# Saccharomyces cerevisiae POL1 DNA polymerase alpha catalytic subunit A [P13382]

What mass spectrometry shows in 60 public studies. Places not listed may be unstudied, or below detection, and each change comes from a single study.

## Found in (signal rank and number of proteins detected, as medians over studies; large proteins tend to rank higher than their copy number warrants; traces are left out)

meiotic cells  rank 1200 of 2600 (1 study)
cultured cells  rank 1500 of 3700 (47 studies, middle half 1100 to 1900)

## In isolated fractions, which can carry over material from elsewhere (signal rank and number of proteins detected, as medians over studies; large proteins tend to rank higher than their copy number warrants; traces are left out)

cultured cells, nucleus  rank 180 of 3400 (1 study)
cultured cells, chromatin  rank 610 of 4300 (2 studies, 130 to 1100)
cultured cells, crude membranes  rank 930 of 3500 (1 study)
cultured cells, insoluble fraction  rank 920 of 3300 (1 study)

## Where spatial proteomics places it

nucleus  yeast cells

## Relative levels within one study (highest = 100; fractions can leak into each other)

fractions of cultured cells: 30 kDa filter retentate 100, 50 kDa filter retentate 78, 100 kDa filter retentate 36
fractions of cultured cells: 6,000 g pellet 100, 12,000 g pellet 99, 24,000 g pellet 97, 78,000 g pellet 63, down to cytosol 15

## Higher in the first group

whole-cell extract of alpha-factor G1-arrested Saccharomyces cerevisiae cells; Zeocin vs untreated, in arp8 deletion cells: 1.3-fold (n=3)
Saccharomyces cerevisiae cells; 2 h recovery vs YPE growth, wild type: 1.5-fold (n=3)

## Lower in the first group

soluble fraction of Saccharomyces cerevisiae cultures; 46 °C for 10 min vs 25 °C: 2.9-fold (n=3)
soluble fraction of Saccharomyces cerevisiae cultures; 46 °C for 30 min vs 25 °C: 4.6-fold (n=3)
ymr1∆ inp53∆ mutant Saccharomyces cerevisiae cells; tryptophan-lacking vs tryptophan-containing medium, both in hydroxyurea: 2.4-fold (n=3)
Saccharomyces cerevisiae cells; 42 °C for 60 min vs 25 °C, Hsf1-depleted Msn2/4-deleted cells: quantified only in Mutant soluble 25C (n=3)
clarified lysate of Saccharomyces cerevisiae BY4742 cells from log-phase culture; desiccated and rehydrated soluble fraction vs total lysate: 1.6-fold (n=3)
whole-cell homogenate of Saccharomyces cerevisiae (strain SSY122) cells grown in SCD medium; 2 ug/ml tunicamycin (3 h) vs untreated: 1.7-fold (n=3)
haploid Saccharomyces cerevisiae cells grown in SCD medium; prior heat shock vs no heat shock, 1 h glucose starvation: 1.6-fold (n=4)
haploid Saccharomyces cerevisiae cells grown in SCD medium; prior heat shock vs no heat shock, 20 h glucose starvation: 1.7-fold (n=4)

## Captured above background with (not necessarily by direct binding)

anti-GFP pull-downs from Saccharomyces cerevisiae cells; GFP-Psf2 pull-down vs untagged control, S phase: 4400-fold (n=3)
anti-GFP pull-downs from Saccharomyces cerevisiae cells; GFP-Psf2 pull-down vs untagged control, hydroxyurea-arrested S phase: 340-fold (n=3)

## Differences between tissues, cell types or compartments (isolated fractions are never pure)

high-speed sedimentation fractions of cross-linked lysate of Saccharomyces cerevisiae cells expressing Myc-tagged Tpk3; pellet vs supernatant fraction, unstressed: 2.4-fold higher (n=3)

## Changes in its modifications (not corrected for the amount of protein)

S121 phosphorylation (P13382): Saccharomyces cerevisiae wild-type cells grown in synthetic dextrose complete medium; nitrogen starvation vs exponential growth, wild type: 2.8-fold lower (n=6)
S169 phosphorylation (P13382): Saccharomyces cerevisiae cells grown in SD medium; 8 days of starvation vs exponential growth, both untreated: quantified only in exponential untreated (n=3)
S169 phosphorylation (P13382): Saccharomyces cerevisiae BY4741 cells; starvation vs exponential growth: quantified only in Exponential (n=2)
S170 phosphorylation (P13382): W303 Saccharomyces cerevisiae cells synchronized in G1 with alpha factor and released; nocodazole mitotic arrest (90 min) vs early S-phase (30 min) after release from G1: 1.7-fold lower (n=3)
S170 phosphorylation (P13382): Saccharomyces cerevisiae cells grown in SD medium; 8 days of starvation vs exponential growth, both untreated: 12-fold lower (n=3)
S188 phosphorylation (P13382): Saccharomyces cerevisiae wild-type cells grown in synthetic dextrose complete medium; nitrogen starvation vs exponential growth, wild type: 1.6-fold lower (n=6)
S215 phosphorylation (P13382): Saccharomyces cerevisiae BY4741 cells; starvation vs exponential growth: quantified only in Exponential (n=2)
S274 phosphorylation (P13382): Saccharomyces cerevisiae BY4741 cells; starvation vs exponential growth: 1.9-fold lower (n=2)
S31 phosphorylation (P13382): Saccharomyces cerevisiae BY4741 cells; starvation vs exponential growth: 4.1-fold lower (n=2)
T309 and/or T313 phosphorylation (P13382): Saccharomyces cerevisiae BY4741 cells; starvation vs exponential growth: 2.4-fold lower (n=2)
T313 phosphorylation (P13382): Saccharomyces cerevisiae wild-type cells grown in synthetic dextrose complete medium; nitrogen starvation vs exponential growth, wild type: 1.8-fold lower (n=6)